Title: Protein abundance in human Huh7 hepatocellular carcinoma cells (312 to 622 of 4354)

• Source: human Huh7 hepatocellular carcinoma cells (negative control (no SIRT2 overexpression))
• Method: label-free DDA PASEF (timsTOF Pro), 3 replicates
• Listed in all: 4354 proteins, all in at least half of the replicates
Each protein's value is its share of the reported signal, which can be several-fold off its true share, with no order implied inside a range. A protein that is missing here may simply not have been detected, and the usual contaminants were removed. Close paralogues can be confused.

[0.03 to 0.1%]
• 3-ketoacyl-CoA thiolase, mitochondrial (ACAA2) [P42765]
• Very long-chain specific acyl-CoA dehydrogenase, mitochondrial (ACADVL) [P49748]
• Aconitate hydratase, mitochondrial (ACO2) [Q99798]
• Acyl-coenzyme A thioesterase 13 (ACOT13) [Q9NPJ3]
• Long-chain-fatty-acid--CoA ligase 4 (ACSL4) [O60488]
• Alpha-actinin-1 (ACTN1) [P12814]
• Alpha-actinin-4 (ACTN4) [O43707]
• Adenylosuccinate synthetase isozyme 2 (ADSS2) [P30520]
• Guanidino acid hydrolase, mitochondrial (AGMAT) [Q9BSE5]
• Alkyldihydroxyacetonephosphate synthase, peroxisomal (AGPS) [O00116]
• Adenosylhomocysteinase (AHCY) [P23526]
• Adenylate kinase 2, mitochondrial (AK2) [P54819]
• Adenylate kinase 4, mitochondrial (AK4) [P27144]
• Aldo-keto reductase family 1 member C1 (AKR1C1) [Q04828]
• Aldehyde dehydrogenase 1A1 (ALDH1A1) [P00352]
• THO complex subunit 4 (ALYREF) [Q86V81]
• Acidic leucine-rich nuclear phosphoprotein 32 family member A (ANP32A) [P39687]
• Annexin A5 (ANXA5) [P08758]
• Adipocyte plasma membrane-associated protein (APMAP) [Q9HDC9]
• ADP-ribosylation factor 1 (ARF1) [P84077]
• Argininosuccinate synthase (ASS1) [P00966]
• Sodium/potassium-transporting ATPase subunit beta-3 (ATP1B3) [P54709]
• ATP synthase F(0) complex subunit e, mitochondrial (ATP5ME) [P56385]
• Barrier-to-autointegration factor (BANF1) [O75531]
• B-cell receptor-associated protein 31 (BCAP31) [P51572]
• Ribosome biogenesis protein BRX1 homolog (BRIX1) [Q8TDN6]
• Basigin (BSG) [P35613]
• Calumenin (CALU) [O43852]
• F-actin-capping protein subunit alpha-1 (CAPZA1) [P52907]
• Chromobox protein homolog 3 (CBX3) [Q13185]
• Cell division cycle and apoptosis regulator protein 1 (CCAR1) [Q8IX12]
• T-complex protein 1 subunit beta (CCT2) [P78371]
• T-complex protein 1 subunit gamma (CCT3) [P49368]
• T-complex protein 1 subunit delta (CCT4) [P50991]
• T-complex protein 1 subunit zeta (CCT6A) [P40227]
• T-complex protein 1 subunit eta (CCT7) [Q99832]
• T-complex protein 1 subunit theta (CCT8) [P50990]
• Cell division control protein 42 homolog (CDC42) [P60953]
• Cyclin-dependent kinase 11B (CDK11B) [P21127]
• Phosphatidate cytidylyltransferase 2 (CDS2) [O95674]
• Choline/ethanolaminephosphotransferase 1 (CEPT1) [Q9Y6K0]
• Ceramide synthase 2 (CERS2) [Q96G23]
• CDGSH iron-sulfur domain-containing protein 2 (CISD2) [Q8N5K1]
• ATP-dependent Clp protease proteolytic subunit, mitochondrial (CLPP) [Q16740]
• Protein canopy homolog 2 (CNPY2) [Q9Y2B0]
• Cytochrome c oxidase assembly protein COX20, mitochondrial (COX20) [Q5RI15]
• Cytochrome c oxidase subunit 5B, mitochondrial (COX5B) [P10606]
• Carnitine O-palmitoyltransferase 1, liver isoform (CPT1A) [P50416]
• Casein kinase II subunit beta (CSNK2B) [P67870]
• CTP synthase 1 (CTPS1) [P17812]
• Lysosomal protective protein (CTSA) [P10619]
• Cathepsin B (CTSB) [P07858]
• Cathepsin D (CTSD) [P07339]
• Cytochrome c1, heme protein, mitochondrial (CYC1) [P08574]
• Dolichyl-diphosphooligosaccharide--protein glycosyltransferase subunit DAD1 (DAD1) [P61803]
• Aspartate--tRNA ligase, cytoplasmic (DARS1) [P14868]
• DAZ-associated protein 1 (DAZAP1) [Q96EP5]
• Drebrin (DBN1) [Q16643]
• ATP-dependent RNA helicase DDX18 (DDX18) [Q9NVP1]
• Probable ATP-dependent RNA helicase DDX46 (DDX46) [Q7L014]
• Probable ATP-dependent RNA helicase DDX5 (DDX5) [P17844]
• 2,4-dienoyl-CoA reductase [(3E)-enoyl-CoA-producing], mitochondrial (DECR1) [Q16698]
• Derlin-1 (DERL1) [Q9BUN8]
• 7-dehydrocholesterol reductase (DHCR7) [Q9UBM7]
• Dihydrolipoyllysine-residue succinyltransferase component of 2-oxoglutarate dehydrogenase complex, mitochondrial (DLST) [P36957]
• Dipeptidyl peptidase 4 (DPP4) [P27487]
• Desmoplakin (DSP) [P15924]
• Cytoplasmic dynein 1 heavy chain 1 (DYNC1H1) [Q14204]
• 3-beta-hydroxysteroid-Delta(8),Delta(7)-isomerase (EBP) [Q15125]
• Delta(3,5)-Delta(2,4)-dienoyl-CoA isomerase, mitochondrial (ECH1) [Q13011]
• Enoyl-CoA delta isomerase 1, mitochondrial (ECI1) [P42126]
• Enoyl-CoA delta isomerase 2 (ECI2) [O75521]
• Eukaryotic translation initiation factor 1A, X-chromosomal (EIF1AX) [P47813]
• Eukaryotic translation initiation factor 2 subunit 1 (EIF2S1) [P05198]
• Eukaryotic translation initiation factor 2 subunit 3 (EIF2S3) [P41091]
• Eukaryotic translation initiation factor 3 subunit C (EIF3C) [Q99613]
• Eukaryotic initiation factor 4A-III (EIF4A3) [P38919]
• Eukaryotic translation initiation factor 5A-1 (EIF5A) [P63241]
• Eukaryotic translation initiation factor 6 (EIF6) [P56537]
• ELAV-like protein 1 (ELAVL1) [Q15717]
• ER membrane protein complex subunit 1 (EMC1) [Q8N766]
• Band 4.1-like protein 2 (EPB41L2) [O43491]
• Erlin-2 (ERLIN2) [O94905]
• ERO1-like protein alpha (ERO1A) [Q96HE7]
• Fatty acid-binding protein 5 (FABP5) [Q01469]
• FAS-associated factor 2 (FAF2) [Q96CS3]
• Protein FAM162A (FAM162A) [Q96A26]
• Squalene synthase (FDFT1) [P37268]
• Fumarate hydratase, mitochondrial (FH) [P07954]
• Glycine--tRNA ligase (GARS1) [P41250]
• Glutamine amidotransferase-like class 1 domain-containing protein 3, mitochondrial (GATD3) [P0DPI2]
• Rab GDP dissociation inhibitor beta (GDI2) [P50395]
• Gamma-glutamyl hydrolase (GGH) [Q92820]
• Golgi apparatus protein 1 (GLG1) [Q92896]
• Guanine nucleotide-binding protein G(I)/G(S)/G(O) subunit gamma-5 (GNG5) [P63218]
• Glucose-6-phosphate isomerase (GPI) [P06744]
• Glutathione S-transferase omega-1 (GSTO1) [P78417]
• Very-long-chain (3R)-3-hydroxyacyl-CoA dehydratase 3 (HACD3) [Q9P035]
• Beta-hexosaminidase subunit beta (HEXB) [P07686]
• HIG1 domain family member 1A, mitochondrial (HIGD1A) [Q9Y241]
• Heterogeneous nuclear ribonucleoprotein A0 (HNRNPA0) [Q13151]
• Heterogeneous nuclear ribonucleoprotein F (HNRNPF) [P52597]
• Heterogeneous nuclear ribonucleoprotein H2 (HNRNPH2) [P55795]
• Heterogeneous nuclear ribonucleoprotein H3 (HNRNPH3) [P31942]
• Heparan sulfate 2-O-sulfotransferase 1 (HS2ST1) [Q7LGA3]
• Very-long-chain 3-oxoacyl-CoA reductase (HSD17B12) [Q53GQ0]
• Peroxisomal multifunctional enzyme type 2 (HSD17B4) [P51659]
• Putative heat shock protein HSP 90-beta 4 (HSP90AB4P) [Q58FF6]
• Heat shock 70 kDa protein 4 (HSPA4) [P34932]
• Intercellular adhesion molecule 1 (ICAM1) [P05362]
• Isocitrate dehydrogenase [NADP] cytoplasmic (IDH1) [O75874]
• Isocitrate dehydrogenase [NAD] subunit alpha, mitochondrial (IDH3A) [P50213]
• Insulin-like growth factor 2 mRNA-binding protein 1 (IGF2BP1) [Q9NZI8]
• Cation-independent mannose-6-phosphate receptor (IGF2R) [P11717]
• Inosine-5'-monophosphate dehydrogenase 2 (IMPDH2) [P12268]
• Integrator complex subunit 15 (INTS15) [Q96N11]
• Protein jagunal homolog 1 (JAGN1) [Q8N5M9]
• Junction plakoglobin (JUP) [P14923]
• Katanin p60 ATPase-containing subunit A-like 2 (KATNAL2) [Q8IYT4]
• Far upstream element-binding protein 2 (KHSRP) [Q92945]
• Kinesin-like protein KIF21A (KIF21A) [Q7Z4S6]
• Importin subunit beta-1 (KPNB1) [Q14974]
• Lysosome-associated membrane glycoprotein 2 (LAMP2) [P13473]
• Mitochondrial proton/calcium exchanger protein (LETM1) [O95202]
• Protein ERGIC-53 (LMAN1) [P49257]
• Lon protease homolog, mitochondrial (LONP1) [P36776]
• Acyl-CoA:lysophosphatidylglycerol acyltransferase 1 (LPGAT1) [Q92604]
• Protein mago nashi homolog 2 (MAGOHB) [Q96A72]
• DNA replication licensing factor MCM5 (MCM5) [P33992]
• Malate dehydrogenase, cytoplasmic (MDH1) [P40925]
• Mediator of RNA polymerase II transcription subunit 23 (MED23) [Q9ULK4]
• LRP chaperone MESD (MESD) [Q14696]
• Microsomal glutathione S-transferase 2 (MGST2) [Q99735]
• Glutathione S-transferase 3, mitochondrial (MGST3) [O14880]
• Mannosyl-oligosaccharide glucosidase (MOGS) [Q13724]
• Large ribosomal subunit protein bL12m (MRPL12) [P52815]
• Large ribosomal subunit protein uL3m (MRPL3) [P09001]
• mRNA turnover protein 4 homolog (MRTO4) [Q9UKD2]
• Moesin (MSN) [P26038]
• ATP synthase F(0) complex subunit 8 (MT-ATP8) [P03928]
• Mitochondrial carrier homolog 2 (MTCH2) [Q9Y6C9]
• Protein LYRIC (MTDH) [Q86UE4]
• C-1-tetrahydrofolate synthase, cytoplasmic (MTHFD1) [P11586]
• Myb-binding protein 1A (MYBBP1A) [Q9BQG0]
• Myeloid-derived growth factor (MYDGF) [Q969H8]
• Myosin light polypeptide 6 (MYL6) [P60660]
• Nascent polypeptide-associated complex subunit alpha, muscle-specific form (NACA) [E9PAV3]
• Nucleosome assembly protein 1-like 1 (NAP1L1) [P55209]
• Nucleosome assembly protein 1-like 4 (NAP1L4) [Q99733]
• Asparagine--tRNA ligase, cytoplasmic (NARS1) [O43776]
• Neutral cholesterol ester hydrolase 1 (NCEH1) [Q6PIU2]
• NADH dehydrogenase [ubiquinone] iron-sulfur protein 3, mitochondrial (NDUFS3) [O75489]
• NADH dehydrogenase [ubiquinone] iron-sulfur protein 8, mitochondrial (NDUFS8) [O00217]
• Nucleoside diphosphate kinase A (NME1) [P15531]
• Nicotinamide N-methyltransferase (NNMT) [P40261]
• 28S rRNA (cytosine(4447)-C(5))-methyltransferase (NOP2) [P46087]
• Nucleolar protein 56 (NOP56) [O00567]
• 5'-nucleotidase domain-containing protein 1 (NT5DC1) [Q5TFE4]
• Cleavage and polyadenylation specificity factor subunit 5 (NUDT21) [O43809]
• Nuclear pore complex protein Nup107 (NUP107) [P57740]
• Proliferation-associated protein 2G4 (PA2G4) [Q9UQ80]
• Polyadenylate-binding protein 1 (PABPC1) [P11940]
• Parkinson disease protein 7 (PARK7) [Q99497]
• Poly [ADP-ribose] polymerase 1 (PARP1) [P09874]
• Protein-L-isoaspartate(D-aspartate) O-methyltransferase (PCMT1) [P22061]
• Proliferating cell nuclear antigen (PCNA) [P12004]
• Pyruvate dehydrogenase E1 component subunit alpha, somatic form, mitochondrial (PDHA1) [P08559]
• Pyruvate dehydrogenase E1 component subunit beta, mitochondrial (PDHB) [P11177]
• Phosphatidylethanolamine-binding protein 1 (PEBP1) [P30086]
• Serine/threonine-protein phosphatase PGAM5, mitochondrial (PGAM5) [Q96HS1]
• Membrane-associated progesterone receptor component 1 (PGRMC1) [O00264]
• Membrane-associated progesterone receptor component 2 (PGRMC2) [O15173]
• D-3-phosphoglycerate dehydrogenase (PHGDH) [O43175]
• Plectin (PLEC) [Q15149]
• Proteolipid protein 2 (PLP2) [Q04941]
• GDP-fucose protein O-fucosyltransferase 1 (POFUT1) [Q9H488]
• NADPH--cytochrome P450 reductase (POR) [P16435]
• Inorganic pyrophosphatase (PPA1) [Q15181]
• Peptidyl-prolyl cis-trans isomerase F, mitochondrial (PPIF) [P30405]
• Serine/threonine-protein phosphatase PP1-alpha catalytic subunit (PPP1CA) [P62136]
• Peroxiredoxin-4 (PRDX4) [Q13162]
• Peroxiredoxin-6 (PRDX6) [P30041]
• Glucosidase 2 subunit beta (PRKCSH) [P14314]
• DNA-dependent protein kinase catalytic subunit (PRKDC) [P78527]
• Proteasome subunit alpha type-1 (PSMA1) [P25786]
• Proteasome subunit alpha type-4 (PSMA4) [P25789]
• Proteasome subunit alpha type-5 (PSMA5) [P28066]
• Proteasome subunit alpha type-6 (PSMA6) [P60900]
• Proteasome subunit alpha type-7 (PSMA7) [O14818]
• 26S proteasome regulatory subunit 4 (PSMC1) [P62191]
• 26S proteasome non-ATPase regulatory subunit 4 (PSMD4) [P55036]
• Prostaglandin E synthase 3 (PTGES3) [Q15185]
• Pyrroline-5-carboxylate reductase 2 (PYCR2) [Q96C36]
• Ras-related protein Rab-10 (RAB10) [P61026]
• Ras-related protein Rab-2A (RAB2A) [P61019]
• Ras-related protein Rab-7a (RAB7A) [P51149]
• Ras-related C3 botulinum toxin substrate 1 (RAC1) [P63000]
• RNA-binding protein Raly (RALY) [Q9UKM9]
• Ras-related protein Rap-1b (RAP1B) [P61224]
• Histone-binding protein RBBP4 (RBBP4) [Q09028]
• RNA-binding protein 14 (RBM14) [Q96PK6]
• Regulator of chromosome condensation (RCC1) [P18754]
• Reelin (RELN) [P78509]
• Protein RER1 (RER1) [O15258]
• Transforming protein RhoA (RHOA) [P61586]
• Replication protein A 70 kDa DNA-binding subunit (RPA1) [P27694]
• Large ribosomal subunit protein eL21 (RPL21) [P46778]
• Large ribosomal subunit protein eL28 (RPL28) [P46779]
• Large ribosomal subunit protein eL29 (RPL29) [P47914]
• Large ribosomal subunit protein eL34 (RPL34) [P49207]
• Large ribosomal subunit protein uL29 (RPL35) [P42766]
• Large ribosomal subunit protein eL33 (RPL35A) [P18077]
• Large ribosomal subunit protein P2 (RPLP2) [P05387]
• Small ribosomal subunit protein eS10 (RPS10) [P46783]
• Small ribosomal subunit protein uS8 (RPS15A) [P62244]
• Small ribosomal subunit protein eS19 (RPS19) [P39019]
• Small ribosomal subunit protein eS21 (RPS21) [P63220]
• Small ribosomal subunit protein uS12 (RPS23) [P62266]
• Small ribosomal subunit protein eS24 (RPS24) [P62847]
• Small ribosomal subunit protein eS25 (RPS25) [P62851]
• Small ribosomal subunit protein eS28 (RPS28) [P62857]
• Ribosome-binding protein 1 (RRBP1) [Q9P2E9]
• Ribosome biogenesis regulatory protein homolog (RRS1) [Q15050]
• Protein S100-P (S100P) [P25815]
• SUMO-activating enzyme subunit 1 (SAE1) [Q9UBE0]
• Scaffold attachment factor B1 (SAFB) [Q15424]
• Scaffold attachment factor B2 (SAFB2) [Q14151]
• Sterol carrier protein 2 (SCP2) [P22307]
• Succinate dehydrogenase [ubiquinone] flavoprotein subunit, mitochondrial (SDHA) [P31040]
• Succinate dehydrogenase [ubiquinone] iron-sulfur subunit, mitochondrial (SDHB) [P21912]
• Vesicle-trafficking protein SEC22b (SEC22B) [O75396]
• Protein transport protein Sec61 subunit alpha isoform 1 (SEC61A1) [P61619]
• Protein transport protein Sec61 subunit beta (SEC61B) [P60468]
• Protein transport protein Sec61 subunit gamma (SEC61G) [P60059]
• Translocation protein SEC63 homolog (SEC63) [Q9UGP8]
• Protein SET (SET) [Q01105]
• Splicing factor 3B subunit 3 (SF3B3) [Q15393]
• Sideroflexin-1 (SFXN1) [Q9H9B4]
• Superkiller complex protein 3 (SKIC3) [Q6PGP7]
• Neutral amino acid transporter B(0) (SLC1A5) [Q15758]
• Tricarboxylate transport protein, mitochondrial (SLC25A1) [P53007]
• Electrogenic aspartate/glutamate antiporter SLC25A13, mitochondrial (SLC25A13) [Q9UJS0]
• Mitochondrial adenyl nucleotide antiporter SLC25A24 (SLC25A24) [Q6NUK1]
• Large neutral amino acids transporter small subunit 1 (SLC7A5) [Q01650]
• SRA stem-loop-interacting RNA-binding protein, mitochondrial (SLIRP) [Q9GZT3]
• Staphylococcal nuclease domain-containing protein 1 (SND1) [Q7KZF4]
• U5 small nuclear ribonucleoprotein 200 kDa helicase (SNRNP200) [O75643]
• U1 small nuclear ribonucleoprotein 70 kDa (SNRNP70) [P08621]
• Small nuclear ribonucleoprotein-associated proteins B and B' (SNRPB) [P14678]
• Small nuclear ribonucleoprotein Sm D1 (SNRPD1) [P62314]
• Small nuclear ribonucleoprotein Sm D2 (SNRPD2) [P62316]
• Small nuclear ribonucleoprotein F (SNRPF) [P62306]
• Sorbin and SH3 domain-containing protein 1 (SORBS1) [Q9BX66]
• Signal peptidase complex subunit 2 (SPCS2) [Q15005]
• Spectrin alpha chain, non-erythrocytic 1 (SPTAN1) [Q13813]
• Spectrin beta chain, non-erythrocytic 1 (SPTBN1) [Q01082]
• Sequestosome-1 (SQSTM1) [Q13501]
• Signal recognition particle 9 kDa protein (SRP9) [P49458]
• Signal recognition particle receptor subunit beta (SRPRB) [Q9Y5M8]
• Serine/arginine-rich splicing factor 9 (SRSF9) [Q13242]
• Lupus La protein (SSB) [P05455]
• Single-stranded DNA-binding protein, mitochondrial (SSBP1) [Q04837]
• Stress-induced-phosphoprotein 1 (STIP1) [P31948]
• Stomatin (STOM) [P27105]
• Dolichyl-diphosphooligosaccharide--protein glycosyltransferase subunit STT3A (STT3A) [P46977]
• Activated RNA polymerase II transcriptional coactivator p15 (SUB1) [P53999]
• Succinate--CoA ligase [GDP-forming] subunit beta, mitochondrial (SUCLG2) [Q96I99]
• SUN domain-containing protein 1 (SUN1) [O94901]
• Surfeit locus protein 4 (SURF4) [O15260]
• Supervillin (SVIL) [O95425]
• Switch-associated protein 70 (SWAP70) [Q9UH65]
• Synaptophysin-like protein 1 (SYPL1) [Q16563]
• TATA-binding protein-associated factor 2N (TAF15) [Q92804]
• Transaldolase (TALDO1) [P37837]
• TAR DNA-binding protein 43 (TARDBP) [Q13148]
• T-complex protein 1 subunit alpha (TCP1) [P17987]
• Very-long-chain enoyl-CoA reductase (TECR) [Q9NZ01]
• Transferrin receptor protein 1 (TFRC) [P02786]
• Mitochondrial import inner membrane translocase subunit Tim23 (TIMM23) [O14925]
• Mitochondrial import inner membrane translocase subunit TIM44 (TIMM44) [O43615]
• Mitochondrial import inner membrane translocase subunit TIM50 (TIMM50) [Q3ZCQ8]
• Transmembrane 9 superfamily member 2 (TM9SF2) [Q99805]
• Transmembrane emp24 domain-containing protein 2 (TMED2) [Q15363]
• Transmembrane emp24 domain-containing protein 5 (TMED5) [Q9Y3A6]
• Lamina-associated polypeptide 2, isoform alpha (TMPO) [P42166]
• Mitochondrial import receptor subunit TOM20 homolog (TOMM20) [Q15388]
• Mitochondrial import receptor subunit TOM70 (TOMM70) [O94826]
• DNA topoisomerase 1 (TOP1) [P11387]
• DNA topoisomerase 2-alpha (TOP2A) [P11388]
• Tropomyosin alpha-4 chain (TPM4) [P67936]
• Translationally-controlled tumor protein (TPT1) [P13693]
• Transformer-2 protein homolog beta (TRA2B) [P62995]
• Transcription intermediary factor 1-beta (TRIM28) [Q13263]
• Transformation/transcription domain-associated protein (TRRAP) [Q9Y4A5]
• Thiosulfate sulfurtransferase (TST) [Q16762]
• Thioredoxin domain-containing protein 5 (TXNDC5) [Q8NBS9]
• Splicing factor U2AF 65 kDa subunit (U2AF2) [P26368]
• Ubiquitin conjugation factor E4 B (UBE4B) [O95155]
• UDP-glucose 6-dehydrogenase (UGDH) [O60701]
• Ubiquinol-cytochrome c reductase complex assembly factor 2 (UQCC2) [Q9BRT2]
• Cytochrome b-c1 complex subunit 1, mitochondrial (UQCRC1) [P31930]
• Cytochrome b-c1 complex subunit 2, mitochondrial (UQCRC2) [P22695]
• Cytochrome b-c1 complex subunit Rieske, mitochondrial (UQCRFS1) [P47985]
• Vesicle-associated membrane protein 3 (VAMP3) [Q15836]
• Vesicle-associated membrane protein-associated protein B/C (VAPB) [O95292]
• WD repeat-containing protein 36 (WDR36) [Q8NI36]
• 5'-3' exoribonuclease 2 (XRN2) [Q9H0D6]
• Tyrosine--tRNA ligase, cytoplasmic (YARS1) [P54577]
• Y-box-binding protein 1 (YBX1) [P67809]
• 14-3-3 protein gamma (YWHAG) [P61981]
• Zinc finger CCHC domain-containing protein 8 (ZCCHC8) [Q6NZY4]